Title: Polar metabolites in the hippocampus of untrained Long Evans rats from birth to young adulthood

Whole hippocampi were dissected from untrained (naive) Long Evans rats of both sexes at postnatal days 1, 7, 17, 24 and 80, snap-frozen, and extracted with methanol for untargeted metabolomics. This page pools all ages and covers polar compounds measured by reversed-phase liquid chromatography with positive-mode mass spectrometry. The animals served as baseline controls in a study of how the hippocampal metabolome matures and responds to inhibitory avoidance learning.

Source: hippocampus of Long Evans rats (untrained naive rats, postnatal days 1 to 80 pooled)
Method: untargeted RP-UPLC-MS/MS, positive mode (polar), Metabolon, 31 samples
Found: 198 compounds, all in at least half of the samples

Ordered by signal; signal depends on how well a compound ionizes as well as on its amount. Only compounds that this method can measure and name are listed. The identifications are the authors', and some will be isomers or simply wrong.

Creatine
Glutamic acid
Glutamine
GABA
Taurine
Choline
Phosphocholine
Aspartic acid
Arginine
Proline
Nicotinamide
Alanine
Threonine
Leucine
Carnitine
Phenylalanine
Lysine
Glycerophosphocholine
Citrulline
Isoleucine
trans-4-Hydroxyproline
Spermidine
Serine
Betaine
N-Acetylaspartylglutamic acid
Methionine
CAR 2:0
Pantothenic acid
Tyrosine
Cytidine
4-Guanidinobutanoic acid
Xanthine
Valine
Asparagine
Creatinine
Deoxycarnitine
Tryptophan
Glycine
Glycerophosphoethanolamine
Adenosine
gamma-Glutamylglutamine
Homocarnosine
Adenine
Deoxycytidine
AMP
Urea
N-Acetylneuraminic acid
gamma-Glutamylglutamic acid
Hypotaurine
Cystathionine
5'-Methylthioadenosine
Glutathione disulfide
Pyroglutamine
Ornithine
Guanidoacetic acid
GMP
N-Acetylglutamic acid
Glycerophosphoglycerol
N-Acetylglutamine
N6,N6,N6-Trimethyllysine
Trigonelline
5-(Trimethylammonio)pentanoic acid
5-Aminovaleric acid
ADMA or SDMA
Pipecolic acid
N-Acetylarginine
Methionine sulfoxide
CMP
N-Acetylglucosamine or N-Acetylgalactosamine
CAR 4:0
Glutathione
Homoarginine
Dimethylglycine
Glycerol 3-phosphate
Cysteine-glutathione disulfide
1-Methylnicotinamide
Stachydrine
N-delta-Acetylornithine
N-Acetylserine
CAR 3:0
N-Acetylasparagine
CAR 5:0
Cysteine
Pyridoxal
2-Methylserine
UMP
3-Methylcytidine
Prolylglycine
Carnosine
gamma-Glutamylglycine
N-Methyl-GABA
Prolylproline
gamma-Glutamylthreonine
1-Methylhistidine
Putrescine
1-Methyladenosine
Glutamic acid 5-methyl ester
S-Adenosylmethionine
3-Aminoisobutyric acid
Pro-Glu
N-Monomethylarginine
S-Lactoylglutathione
3-Methylhistidine
3-Hydroxybutyrylcarnitine
Ergothioneine
Homostachydrine
Thiamine monophosphate
Homocitrulline
Pseudouridine
7-Methylguanine
5-Methylcytidine
5-Methyl-2'-deoxycytidine
Saccharopine
Prolylalanine
N-Methylalanine
1-Ribosylimidazoleacetic acid
Argininic acid
Methylguanidine
Glycerophosphoinositol
5-(Galactosylhydroxy)lysine
N-Acetylglucosaminylasparagine
Guanine
1-Methyl-4-imidazoleacetic acid
N-Acetylmethionine sulfoxide
Glycerophosphoserine
Acetylcholine
CAR 6:0
Argininosuccinic acid
Thr-Ile
Ophthalmic acid
Pyridoxamine 5'-phosphate
Thioproline
Methyl glucopyranoside
2-Oxoarginine
Trimethylamine N-oxide
S-Methylcysteine
N-Acetylputrescine
Succinylcarnitine
Carboxyethyl-GABA
Betaine aldehyde
Pyridoxamine
Formiminoglutamic acid
N1-Acetylspermidine or N8-Acetylspermidine
Cytosine
CAR 5:0;DC
Kynurenine
CAR 3:0;DC
Thiamine
dCMP
Ala-Gly
Gly-Ala
Ser-Glu
Gln-Glu
Lanthionine
Imidazolepropionic acid
Taurocyamine
Asp-Asp
Cysteinylglycine
2'-O-Methylcytidine
2-Aminoheptanoic acid
o-Tyrosine
3-Methoxytyrosine
Glycylglycine
His-Gly
Imidazoleacetic acid
gamma-Glutamylleucine
His-Glu
Nicotinamide riboside
3-Ureidopropionic acid
Imidazolelactic acid
Succinic acid
N-Acetyl-1-methylhistidine
gamma-Glutamylvaline
N2,N2-Dimethylguanosine
1-Pyrroline-5-carboxylic acid
S-Methylglutathione
Asp-Gly
Cysteinesulfinic acid
gamma-Glutamylmethionine
Cysteinylglycine disulfide
Asn-Glu
N-Acetylhistidine
Asn-Ala
N6-Carboxymethyllysine
Leu-Ser
1-Methylinosine
Gly-His
Met-Asp
gamma-Glutamylphenylalanine
gamma-Glutamyllysine
Leu-Pro
Ala-Ser
gamma-Glutamyl-2-aminobutyric acid
N1-Methyl-4-pyridone-3-carboxamide
N6-Methyladenosine
gamma-Glutamylhistidine
AICAR
Ser-Ser

Creatine, glutamate, glutamine, GABA and taurine lead the list, fitting neural tissue rich in excitatory and inhibitory transmitter pools and in the creatine energy buffer. Choline, phosphocholine and glycerophosphocholine reflect active membrane phospholipid turnover.